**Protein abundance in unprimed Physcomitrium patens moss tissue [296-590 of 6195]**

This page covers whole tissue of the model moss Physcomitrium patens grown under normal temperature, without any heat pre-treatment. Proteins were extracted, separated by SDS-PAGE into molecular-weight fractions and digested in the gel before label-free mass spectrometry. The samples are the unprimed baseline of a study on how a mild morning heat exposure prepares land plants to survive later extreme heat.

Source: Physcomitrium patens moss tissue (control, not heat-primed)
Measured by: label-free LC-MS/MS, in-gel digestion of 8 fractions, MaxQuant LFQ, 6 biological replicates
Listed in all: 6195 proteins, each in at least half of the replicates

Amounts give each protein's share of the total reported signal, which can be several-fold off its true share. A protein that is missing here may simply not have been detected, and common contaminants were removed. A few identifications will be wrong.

Predicted protein (PHYPADRAFT_116924) from Physcomitrella patens: 0.056%; Superoxide dismutase (PHYPADRAFT_141133) from Physcomitrella patens: 0.056%; 14-3-3 domain-containing protein (PHYPADRAFT_108926) from Physcomitrium patens: 0.056%; Cytochrome b5 heme-binding domain-containing protein (PHYPADRAFT_183990) from Physcomitrium patens: 0.056%; Predicted protein (PHYPADRAFT_231162) from Physcomitrella patens: 0.056%; peptide-methionine (S)-S-oxide reductase (PHYPADRAFT_106732) from Physcomitrium patens: 0.056%; Glyceraldehyde-3-phosphate dehydrogenase (PHYPADRAFT_216889) from Physcomitrium patens: 0.056%; Protochlorophyllide reductase chloroplast (PpPOR2) from Physcomitrium patens: 0.055%; Predicted protein (PHYPADRAFT_138019) from Physcomitrella patens: 0.055%; Glyceraldehyde-3-phosphate dehydrogenase (PHYPADRAFT_229869) from Physcomitrella patens: 0.054%; Peroxidase (PHYPADRAFT_117400) from Physcomitrella patens: 0.054%.
Elongation factor G, chloroplastic (PHYPADRAFT_61310) from Physcomitrella patens: 0.054%; Predicted protein (PHYPADRAFT_67702) from Physcomitrella patens: 0.054%; Germin-like protein (PpGLP3b) from Physcomitrium patens: 0.054%; 60S ribosomal protein L18a (PHYPADRAFT_211920) from Physcomitrium patens: 0.053%; Predicted protein (PHYPADRAFT_18875) from Physcomitrella patens: 0.053%; 60S ribosomal protein L21 (PHYPADRAFT_213645) from Physcomitrium patens: 0.053%; L-dopachrome isomerase (PHYPADRAFT_166244) from Physcomitrium patens: 0.052%; Predicted protein (PHYPADRAFT_119545) from Physcomitrella patens: 0.052%; Ribosomal protein eL8/eL30/eS12/Gadd45 domain-containing protein (PHYPADRAFT_181527) from Physcomitrium patens: 0.052%; Predicted protein (PHYPADRAFT_153994) from Physcomitrella patens: 0.051%; Small ribosomal subunit protein uS17 N-terminal domain-containing protein (PHYPADRAFT_163092) from Physcomitrium patens: 0.051%.
Endoplasmin homolog (PHYPADRAFT_216220) from Physcomitrium patens: 0.051%; Large ribosomal subunit protein uL10c (PHYPADRAFT_193574) from Physcomitrium patens: 0.051%; Cyanobacterial aminoacyl-tRNA synthetase CAAD domain-containing protein (PHYPADRAFT_105905) from Physcomitrium patens: 0.051%; Small ribosomal subunit protein uS7c (rps7) from Physcomitrium patens: 0.051%; Water stress and hypersensitive response domain-containing protein (PHYPADRAFT_192349) from Physcomitrium patens: 0.05%; 40S ribosomal protein S28 (PHYPADRAFT_198079) from Physcomitrium patens: 0.05%; Phi class glutathione S-transferase (GSTF9) from Physcomitrium patens: 0.05%; Small ribosomal subunit protein uS15c (rps15) from Physcomitrium patens: 0.05%; Heat shock 70 kDa protein 14 (PHYPADRAFT_180192) from Physcomitrium patens: 0.05%; Predicted protein (PHYPADRAFT_120778) from Physcomitrella patens: 0.05%; Ribosomal protein L32e (PHYPADRAFT_228178) from Physcomitrium patens: 0.05%.
Uncharacterized protein (PHYPADRAFT_74335) from Physcomitrium patens: 0.05%; Large ribosomal subunit protein uL18 C-terminal eukaryotes domain-containing protein (PHYPADRAFT_199314) from Physcomitrium patens: 0.05%; 60S ribosomal protein L6 (PHYPADRAFT_106052) from Physcomitrium patens: 0.049%; Uncharacterized protein (PHYPADRAFT_198182) from Physcomitrium patens: 0.049%; Serine hydroxymethyltransferase (PHYPADRAFT_197330) from Physcomitrium patens: 0.049%; Pyruvate kinase (PHYPADRAFT_219237) from Physcomitrium patens: 0.049%; Uncharacterized protein (PHYPADRAFT_110625) from Physcomitrium patens: 0.048%; Predicted protein (PHYPADRAFT_150455) from Physcomitrella patens: 0.048%; Ribulose-phosphate 3-epimerase (PHYPADRAFT_111326) from Physcomitrium patens: 0.048%; Small ribosomal subunit protein uS3c (rps3) from Physcomitrium patens: 0.047%; Peroxidase (PHYPADRAFT_144797) from Physcomitrella patens: 0.047%.
Ribosomal protein (PHYPADRAFT_180214) from Physcomitrium patens: 0.047%; EF-hand domain-containing protein (PHYPADRAFT_78302) from Physcomitrium patens: 0.047%; Predicted protein (PHYPADRAFT_121808) from Physcomitrella patens: 0.047%; Uncharacterized protein (PHYPADRAFT_171333) from Physcomitrium patens: 0.047%; Large ribosomal subunit protein uL15/eL18 domain-containing protein (PHYPADRAFT_162579) from Physcomitrium patens: 0.047%; Predicted protein (PHYPADRAFT_122526) from Physcomitrella patens: 0.047%; Lipocalin/cytosolic fatty-acid binding domain-containing protein (PHYPADRAFT_233484) from Physcomitrium patens: 0.046%; Predicted protein (PHYPADRAFT_147364) from Physcomitrella patens: 0.046%; 6-phosphogluconate dehydrogenase, decarboxylating (PHYPADRAFT_227811) from Physcomitrium patens: 0.046%; Granulins domain-containing protein (PHYPADRAFT_224573) from Physcomitrium patens: 0.046%; Sulfurtransferase (PHYPADRAFT_212228) from Physcomitrium patens: 0.046%.
60S ribosomal protein L13 (PHYPADRAFT_227920) from Physcomitrium patens: 0.045%; Predicted protein (PHYPADRAFT_152320) from Physcomitrella patens: 0.045%; Isocitrate dehydrogenase (PHYPADRAFT_222920) from Physcomitrium patens: 0.044%; Rab1/RabD-family small GTPase (RabD11) from Physcomitrium patens: 0.044%; Dihydrolipoamide acetyltransferase component of pyruvate dehydrogenase complex (PHYPADRAFT_2979) from Physcomitrella patens: 0.044%; Predicted protein (PHYPADRAFT_117874) from Physcomitrella patens: 0.044%; Predicted protein (PHYPADRAFT_198113) from Physcomitrella patens: 0.044%; Vacuolar proton pump subunit B (PHYPADRAFT_214369) from Physcomitrium patens: 0.044%; Small ribosomal subunit protein uS11c (rps11) from Physcomitrium patens: 0.044%; 40S ribosomal protein S25 (PHYPADRAFT_56445) from Physcomitrium patens: 0.044%; Peroxisomal biogenesis factor 11 (PHYPADRAFT_200510) from Physcomitrium patens: 0.043%.
Predicted protein (PHYPADRAFT_126550) from Physcomitrella patens: 0.043%; Large ribosomal subunit protein uL6 alpha-beta domain-containing protein (PHYPADRAFT_185033) from Physcomitrium patens: 0.043%; Importin N-terminal domain-containing protein (PHYPADRAFT_193928) from Physcomitrium patens: 0.043%; 60S ribosomal protein L35 (PHYPADRAFT_110724) from Physcomitrium patens: 0.043%; P04040xps: 0.043%; 40S ribosomal protein S24 (PHYPADRAFT_143499) from Physcomitrella patens: 0.043%; Predicted protein (PHYPADRAFT_132273) from Physcomitrella patens: 0.043%; Predicted protein (PHYPADRAFT_94743) from Physcomitrella patens: 0.042%; Predicted protein (PHYPADRAFT_25877) from Physcomitrella patens: 0.042%; Predicted protein (PHYPADRAFT_160806) from Physcomitrella patens: 0.042%; Fructose-bisphosphate aldolase (PHYPADRAFT_233547) from Physcomitrium patens: 0.042%.
Proteasome subunit beta type (PHYPADRAFT_112163) from Physcomitrella patens: 0.042%; Cyanobacterial aminoacyl-tRNA synthetase CAAD domain-containing protein (PHYPADRAFT_109510) from Physcomitrium patens: 0.041%; Uncharacterized protein (PHYPADRAFT_219762) from Physcomitrium patens: 0.041%; 40S ribosomal protein S6 (PHYPADRAFT_94061) from Physcomitrium patens: 0.041%; ATP synthase subunit O, mitochondrial (PHYPADRAFT_110216) from Physcomitrium patens: 0.041%; Geranylgeranyl diphosphate reductase, chloroplastic (PHYPADRAFT_200376) from Physcomitrium patens: 0.041%; 40S ribosomal protein S27 (PHYPADRAFT_160009) from Physcomitrium patens: 0.041%; Predicted protein (PHYPADRAFT_35999) from Physcomitrella patens: 0.041%; Predicted protein (PHYPADRAFT_137884) from Physcomitrella patens: 0.041%; Uncharacterized protein (PHYPADRAFT_105852) from Physcomitrium patens: 0.041%; Ribosomal protein L10e/L16 domain-containing protein (PHYPADRAFT_111565) from Physcomitrium patens: 0.04%.
Predicted protein (PHYPADRAFT_117791) from Physcomitrella patens: 0.04%; Predicted protein (GSTZ1) from Physcomitrium patens: 0.04%; NADP-dependent glyceraldehyde-3-phosphate dehydrogenase (ALDH11A5) from Physcomitrium patens: 0.04%; ATP-dependent Clp protease proteolytic subunit (PHYPADRAFT_144179) from Physcomitrella patens: 0.039%; Predicted protein (PHYPADRAFT_122573) from Physcomitrella patens: 0.039%; Predicted protein (PHYPADRAFT_117032) from Physcomitrella patens: 0.039%; Predicted protein (PHYPADRAFT_125642) from Physcomitrella patens: 0.039%; Ribulose bisphosphate carboxylase small chain (PHYPADRAFT_168764) from Physcomitrium patens: 0.039%; Malate dehydrogenase (PHYPADRAFT_195276) from Physcomitrium patens: 0.039%; EF-hand domain-containing protein (PHYPADRAFT_185037) from Physcomitrium patens: 0.039%; phosphoglucomutase (alpha-D-glucose-1,6-bisphosphate-dependent) (PHYPADRAFT_174121) from Physcomitrium patens: 0.039%.
3-oxoacyl-[acyl-carrier-protein] synthase I, chloroplastic (PHYPADRAFT_220915) from Physcomitrium patens: 0.039%; Predicted protein (PHYPADRAFT_69369) from Physcomitrella patens: 0.039%; Predicted protein (PHYPADRAFT_27126) from Physcomitrella patens: 0.039%; Pyruvate dehydrogenase E1 component subunit beta (PHYPADRAFT_226541) from Physcomitrium patens: 0.038%; Predicted protein (PHYPADRAFT_151854) from Physcomitrella patens: 0.038%; 14-3-3 domain-containing protein (PHYPADRAFT_233210) from Physcomitrium patens: 0.038%; Alpha-1,4 glucan phosphorylase (PHYPADRAFT_107767) from Physcomitrium patens: 0.038%; Elongation factor Ts (PHYPADRAFT_129127) from Physcomitrella patens: 0.038%; CBS domain-containing protein (PHYPADRAFT_204938) from Physcomitrium patens: 0.038%; Predicted protein (PHYPADRAFT_87641) from Physcomitrella patens: 0.038%; transaldolase (PHYPADRAFT_110503) from Physcomitrium patens: 0.038%.
Uncharacterized protein (PHYPADRAFT_210342) from Physcomitrium patens: 0.038%; Lipoxygenase (PpLOX1) from Physcomitrium patens: 0.038%; Large ribosomal subunit protein uL6c (PHYPADRAFT_110132) from Physcomitrium patens: 0.038%; Predicted protein (PHYPADRAFT_120696) from Physcomitrella patens: 0.038%; Ribonuclease (PHYPADRAFT_195800) from Physcomitrium patens: 0.037%; Predicted protein (PHYPADRAFT_213530) from Physcomitrella patens: 0.037%; Predicted protein (PHYPADRAFT_145519) from Physcomitrella patens: 0.037%; UDP-arabinopyranose mutase (PHYPADRAFT_109882) from Physcomitrium patens: 0.037%; Aminopeptidase (PHYPADRAFT_224579) from Physcomitrium patens: 0.037%; Predicted protein (PHYPADRAFT_120257) from Physcomitrella patens: 0.037%; Cysteine synthase (PHYPADRAFT_164579) from Physcomitrium patens: 0.037%.
Thioredoxin domain-containing protein (PHYPADRAFT_159819) from Physcomitrium patens: 0.037%; NmrA-like domain-containing protein (PHYPADRAFT_191594) from Physcomitrium patens: 0.037%; Uncharacterized protein (PHYPADRAFT_53881) from Physcomitrella patens: 0.037%; mitochondrial processing peptidase (PHYPADRAFT_185217) from Physcomitrium patens: 0.037%; Pectinesterase (PHYPADRAFT_4364) from Physcomitrella patens: 0.036%; Uncharacterized protein (PHYPADRAFT_193192) from Physcomitrium patens: 0.036%; Uncharacterized protein (PHYPADRAFT_119771) from Physcomitrella patens: 0.036%; Predicted protein (PHYPADRAFT_73233) from Physcomitrella patens: 0.036%; pyridoxal 5'-phosphate synthase (glutamine hydrolyzing) (PHYPADRAFT_176118) from Physcomitrium patens: 0.036%; Predicted protein (PHYPADRAFT_148252) from Physcomitrella patens: 0.036%; Predicted protein (PHYPADRAFT_129247) from Physcomitrella patens: 0.036%.
Predicted protein (PHYPADRAFT_152415) from Physcomitrella patens: 0.036%; Malic enzyme (PHYPADRAFT_198570) from Physcomitrium patens: 0.036%; Predicted protein (PHYPADRAFT_148351) from Physcomitrella patens: 0.036%; Small ribosomal subunit protein uS8c (rps8) from Physcomitrium patens: 0.036%; Cytochrome b6-f complex subunit 4 (petD) from Physcomitrium patens: 0.035%; NAD(P)H dehydrogenase (quinone) (PHYPADRAFT_105288) from Physcomitrium patens: 0.035%; ATP synthase subunit a, chloroplastic (atpI) from Physcomitrium patens: 0.035%; Fructose-bisphosphate aldolase (PHYPADRAFT_155603) from Physcomitrella patens: 0.035%; Alanine--tRNA ligase (PHYPADRAFT_140193) from Physcomitrella patens: 0.035%; Predicted protein (PHYPADRAFT_19458) from Physcomitrella patens: 0.034%; Large ribosomal subunit protein bL20c (rpl20) from Physcomitrium patens: 0.034%.
P62988xps: 0.034%; 20 kDa chaperonin, chloroplastic (PHYPADRAFT_228342) from Physcomitrium patens: 0.034%; Aspartate aminotransferase (PHYPADRAFT_169868) from Physcomitrium patens: 0.034%; 33 kDa subunit of oxygen evolving system of photosystem II (PHYPADRAFT_182810) from Physcomitrium patens: 0.033%; Predicted protein (PHYPADRAFT_232291) from Physcomitrella patens: 0.033%; Monodehydroascorbate reductase I (Mdhar1) from Physcomitrium patens: 0.033%; Predicted protein (PHYPADRAFT_133111) from Physcomitrella patens: 0.033%; Small ribosomal subunit protein uS2c (rps2) from Physcomitrium patens: 0.033%; R-SNARE, VAMP72-family (VAMP72A1) from Physcomitrium patens: 0.033%; Predicted protein (PHYPADRAFT_149501) from Physcomitrella patens: 0.033%; Fe2OG dioxygenase domain-containing protein (PHYPADRAFT_171275) from Physcomitrium patens: 0.032%.
4a-hydroxytetrahydrobiopterin dehydratase (PHYPADRAFT_64924) from Physcomitrium patens: 0.032%; UDP-glucose 6-dehydrogenase (PHYPADRAFT_208903) from Physcomitrium patens: 0.032%; Large ribosomal subunit protein uL22c (rpl22) from Physcomitrium patens: 0.032%; PhnB-like domain-containing protein (PHYPADRAFT_107500) from Physcomitrium patens: 0.032%; Predicted protein (PHYPADRAFT_126815) from Physcomitrella patens: 0.032%; Protein groES (PHYPADRAFT_190965) from Physcomitrium patens: 0.032%; Sar1-family small GTPase (Sar11) from Physcomitrium patens: 0.032%; Aconitate hydratase (PHYPADRAFT_147035) from Physcomitrella patens: 0.032%; Predicted protein (PHYPADRAFT_164012) from Physcomitrella patens: 0.032%; Predicted protein (PHYPADRAFT_151174) from Physcomitrella patens: 0.032%; Phi class glutathione S-transferase (GSTF7) from Physcomitrium patens: 0.032%.
Cyanate hydratase (CYN) from Physcomitrium patens: 0.032%; Predicted protein (PHYPADRAFT_29070) from Physcomitrella patens: 0.032%; Predicted protein (PHYPADRAFT_118597) from Physcomitrella patens: 0.032%; Predicted protein (PHYPADRAFT_151734) from Physcomitrella patens: 0.031%; Predicted protein (PHYPADRAFT_144102) from Physcomitrella patens: 0.031%; Predicted protein (PHYPADRAFT_212395) from Physcomitrella patens: 0.031%; Predicted protein (PHYPADRAFT_114497) from Physcomitrella patens: 0.031%; Predicted protein (PHYPADRAFT_130099) from Physcomitrella patens: 0.031%; Predicted protein (PHYPADRAFT_151028) from Physcomitrella patens: 0.031%; Plastid lipid-associated protein/fibrillin conserved domain-containing protein (PHYPADRAFT_159403) from Physcomitrium patens: 0.031%; Glucose-6-phosphate isomerase (PHYPADRAFT_180360) from Physcomitrium patens: 0.031%.
Predicted protein (PHYPADRAFT_177021) from Physcomitrella patens: 0.031%; Proteasome subunit alpha type (PHYPADRAFT_176753) from Physcomitrium patens: 0.03%; Serine aminopeptidase S33 domain-containing protein (PHYPADRAFT_173279) from Physcomitrium patens: 0.03%; 40S ribosomal protein S7 (PHYPADRAFT_208894) from Physcomitrium patens: 0.03%; ATP-binding cassette transporter, subfamily C, member 3, group MRP protein PpABCC3 (ppabcc3) from Physcomitrella patens: 0.03%; Predicted protein (PHYPADRAFT_134103) from Physcomitrella patens: 0.03%; D-3-phosphoglycerate dehydrogenase (PHYPADRAFT_66684) from Physcomitrella patens: 0.03%; Predicted protein (PHYPADRAFT_18691) from Physcomitrella patens: 0.03%; Predicted protein (PHYPADRAFT_234825) from Physcomitrella patens: 0.03%; GDSL-like lipase (gdslll) from Physcomitrium patens: 0.03%; Glyceraldehyde-3-phosphate dehydrogenase, cytosolic (GAPC) from Physcomitrium patens: 0.03%.
Glyceraldehyde-3-phosphate dehydrogenase (PHYPADRAFT_202775) from Physcomitrium patens: 0.03%; Predicted protein (PHYPADRAFT_144716) from Physcomitrella patens: 0.03%; Predicted protein (PHYPADRAFT_121744) from Physcomitrella patens: 0.03%; alanine--glyoxylate transaminase (PHYPADRAFT_199392) from Physcomitrium patens: 0.03%; 6-phosphogluconate dehydrogenase, decarboxylating (PHYPADRAFT_183544) from Physcomitrium patens: 0.029%; Ketol-acid reductoisomerase, chloroplastic (PHYPADRAFT_110501) from Physcomitrium patens: 0.029%; Predicted protein (PHYPADRAFT_174645) from Physcomitrella patens: 0.029%; Profilin (PHYPADRAFT_174045) from Physcomitrium patens: 0.029%; Proteasome subunit alpha type (PHYPADRAFT_210378) from Physcomitrium patens: 0.029%; Predicted protein (PHYPADRAFT_131686) from Physcomitrella patens: 0.029%; Predicted protein (PHYPADRAFT_171132) from Physcomitrella patens: 0.029%.
Large ribosomal subunit protein uL14c (rpl14) from Physcomitrium patens: 0.029%; Predicted protein (PHYPADRAFT_228211) from Physcomitrium patens: 0.029%; Ribosome-recycling factor, chloroplastic (PHYPADRAFT_168712) from Physcomitrium patens: 0.029%; Predicted protein (PHYPADRAFT_120509) from Physcomitrella patens: 0.029%; Uncharacterized protein (PHYPADRAFT_105072) from Physcomitrium patens: 0.029%; Jacalin-type lectin domain-containing protein (PHYPADRAFT_169186) from Physcomitrium patens: 0.029%; Aconitase/3-isopropylmalate dehydratase large subunit alpha/beta/alpha domain-containing protein (PHYPADRAFT_194951) from Physcomitrium patens: 0.029%; Proteasome subunit alpha type (PHYPADRAFT_214423) from Physcomitrium patens: 0.029%; Predicted protein (PHYPADRAFT_25543) from Physcomitrella patens: 0.029%; Mg-protoporphyrin IX chelatase (PHYPADRAFT_124727) from Physcomitrella patens: 0.029%; Predicted protein (PHYPADRAFT_58629) from Physcomitrella patens: 0.029%.
Predicted protein (PHYPADRAFT_195086) from Physcomitrella patens: 0.029%; Predicted protein (PHYPADRAFT_123963) from Physcomitrella patens: 0.029%; Uncharacterized protein (PHYPADRAFT_214518) from Physcomitrium patens: 0.028%; 3-isopropylmalate dehydrogenase (PHYPADRAFT_115152) from Physcomitrella patens: 0.028%; Sar1-family small GTPase (Sar13) from Physcomitrium patens: 0.028%; Predicted protein (PHYPADRAFT_151733) from Physcomitrella patens: 0.028%; Phosphotransferase (hxk1) from Physcomitrium patens: 0.028%; SHSP domain-containing protein (PHYPADRAFT_205434) from Physcomitrium patens: 0.028%; Large ribosomal subunit protein uL16c (rpl16) from Physcomitrium patens: 0.028%; 33 kDa subunit of oxygen evolving system of photosystem II (PHYPADRAFT_177617) from Physcomitrium patens: 0.028%; Predicted protein (PHYPADRAFT_175076) from Physcomitrella patens: 0.028%.
phosphoenolpyruvate carboxylase (PHYPADRAFT_226018) from Physcomitrium patens: 0.028%; Predicted protein (PHYPADRAFT_159424) from Physcomitrella patens: 0.028%; NAD-dependent epimerase/dehydratase domain-containing protein (PHYPADRAFT_164856) from Physcomitrium patens: 0.028%; Predicted protein (PHYPADRAFT_136740) from Physcomitrella patens: 0.028%; ATP-binding cassette transporter, subfamily G, member 17, group PDR protein PpABCG17 (ppabcg17) from Physcomitrella patens: 0.028%; Malate dehydrogenase (PHYPADRAFT_162162) from Physcomitrium patens: 0.028%; Predicted protein (PHYPADRAFT_145803) from Physcomitrella patens: 0.027%; Uncharacterized protein (PHYPADRAFT_223774) from Physcomitrium patens: 0.027%; Uncharacterized protein (PHYPADRAFT_150597) from Physcomitrium patens: 0.027%; Predicted protein (PHYPADRAFT_49186) from Physcomitrella patens: 0.027%; TRASH domain-containing protein (PHYPADRAFT_184510) from Physcomitrium patens: 0.027%.
Predicted protein (PHYPADRAFT_36025) from Physcomitrella patens: 0.027%; Predicted protein (PHYPADRAFT_146836) from Physcomitrella patens: 0.027%; ATP-binding cassette transporter, subfamily A, member 2, group ATH protein PpABCA2 (ppabca2) from Physcomitrium patens: 0.027%; Predicted protein (PHYPADRAFT_46753) from Physcomitrella patens: 0.027%; phosphoglucomutase (alpha-D-glucose-1,6-bisphosphate-dependent) (PHYPADRAFT_86956) from Physcomitrium patens: 0.027%; Predicted protein (PHYPADRAFT_130613) from Physcomitrella patens: 0.026%; Predicted protein (PHYPADRAFT_191193) from Physcomitrella patens: 0.026%; Predicted protein (PHYPADRAFT_151719) from Physcomitrella patens: 0.026%; Galactose oxidase-like Early set domain-containing protein (PHYPADRAFT_107573) from Physcomitrium patens: 0.026%; Uncharacterized protein (PHYPADRAFT_178131) from Physcomitrella patens: 0.026%; Predicted protein (PHYPADRAFT_126164) from Physcomitrella patens: 0.026%.
UspA domain-containing protein (PHYPADRAFT_172977) from Physcomitrium patens: 0.026%; Predicted protein (PHYPADRAFT_131376) from Physcomitrella patens: 0.026%; Glucose-6-phosphate 1-dehydrogenase (PHYPADRAFT_110351) from Physcomitrium patens: 0.026%; Glucose-1-phosphate adenylyltransferase (PHYPADRAFT_108225) from Physcomitrium patens: 0.026%; Predicted protein (PHYPADRAFT_26617) from Physcomitrella patens: 0.026%; Large ribosomal subunit protein uL4 C-terminal domain-containing protein (PHYPADRAFT_180220) from Physcomitrium patens: 0.026%; Predicted protein (PHYPADRAFT_131347) from Physcomitrella patens: 0.026%; Malate dehydrogenase (PHYPADRAFT_207351) from Physcomitrium patens: 0.025%; Photosystem II reaction center Psb28 protein (PHYPADRAFT_61027) from Physcomitrella patens: 0.025%; Predicted protein (PHYPADRAFT_129970) from Physcomitrella patens: 0.025%; Adenine phosphoribosyltransferase (PHYPADRAFT_215359) from Physcomitrium patens: 0.025%.
Chlorophyll a-b binding protein, chloroplastic (PHYPADRAFT_108362) from Physcomitrium patens: 0.025%; NAD-dependent epimerase/dehydratase domain-containing protein (PHYPADRAFT_184659) from Physcomitrium patens: 0.025%; Predicted protein (PHYPADRAFT_169569) from Physcomitrella patens: 0.025%; Predicted protein (PHYPADRAFT_150806) from Physcomitrella patens: 0.025%; Uncharacterized protein (PHYPADRAFT_183211) from Physcomitrium patens: 0.025%; STI1/HOP DP domain-containing protein (PHYPADRAFT_109446) from Physcomitrium patens: 0.025%; Predicted protein (PHYPADRAFT_37107) from Physcomitrella patens: 0.025%; Proteasome subunit alpha type (PHYPADRAFT_127390) from Physcomitrella patens: 0.025%; Importin subunit alpha (PHYPADRAFT_222327) from Physcomitrium patens: 0.025%; Predicted protein (PHYPADRAFT_139915) from Physcomitrella patens: 0.025%; Large ribosomal subunit protein uL6 alpha-beta domain-containing protein (PHYPADRAFT_191598) from Physcomitrium patens: 0.025%.
glycerate dehydrogenase (PHYPADRAFT_64845) from Physcomitrium patens: 0.025%; Mitochondrial pyruvate carrier (PHYPADRAFT_165416) from Physcomitrium patens: 0.025%; Sedoheptulose-1,7-bisphosphatase, chloroplastic (PHYPADRAFT_200440) from Physcomitrium patens: 0.025%; CCT-theta (PHYPADRAFT_227454) from Physcomitrium patens: 0.024%; Acetyltransferase component of pyruvate dehydrogenase complex (PHYPADRAFT_129694) from Physcomitrella patens: 0.024%; RNA helicase (PHYPADRAFT_188774) from Physcomitrium patens: 0.024%; Uncharacterized protein (PHYPADRAFT_163749) from Physcomitrella patens: 0.024%; Large ribosomal subunit protein uL15/eL18 domain-containing protein (PHYPADRAFT_112570) from Physcomitrium patens: 0.024%; Rab6/RabH-family small GTPase (RabH22) from Physcomitrium patens: 0.024%; Photosystem I assembly protein Ycf3 (ycf3) from Physcomitrium patens: 0.024%; 60S ribosomal protein L36 (PHYPADRAFT_165217) from Physcomitrium patens: 0.024%.
Uncharacterized protein (PHYPADRAFT_230273) from Physcomitrium patens: 0.024%; ATP citrate synthase (PHYPADRAFT_183136) from Physcomitrium patens: 0.024%; Cytochrome P450 (PHYPADRAFT_186336) from Physcomitrium patens: 0.024%; Predicted protein (PHYPADRAFT_234701) from Physcomitrella patens: 0.024%; Phosphoadenosine-phosphosulphate reductase (papr) from Physcomitrium patens: 0.024%; fructose-bisphosphatase (PHYPADRAFT_204471) from Physcomitrium patens: 0.023%; Methylenetetrahydrofolate reductase (PHYPADRAFT_228287) from Physcomitrium patens: 0.023%; Predicted protein (PHYPADRAFT_135465) from Physcomitrella patens: 0.023%; Reverse transcriptase domain-containing protein (PHYPADRAFT_186594) from Physcomitrium patens: 0.023%; Predicted protein (PHYPADRAFT_86316) from Physcomitrella patens: 0.023%; Delta-aminolevulinic acid dehydratase (PHYPADRAFT_173375) from Physcomitrium patens: 0.023%.
Stress-response A/B barrel domain-containing protein (PHYPADRAFT_233034) from Physcomitrium patens: 0.023%; Malate dehydrogenase (PHYPADRAFT_131843) from Physcomitrella patens: 0.023%; Predicted protein (PHYPADRAFT_143508) from Physcomitrella patens: 0.023%; Predicted protein (PHYPADRAFT_138701) from Physcomitrella patens: 0.023%; Major facilitator superfamily (MFS) profile domain-containing protein (PHYPADRAFT_189127) from Physcomitrium patens: 0.023%; Predicted protein (PHYPADRAFT_117443) from Physcomitrella patens: 0.023%; Q06830xps: 0.023%; Uncharacterized protein (PHYPADRAFT_223334) from Physcomitrium patens: 0.023%; Uncharacterized protein (PHYPADRAFT_106107) from Physcomitrium patens: 0.023%.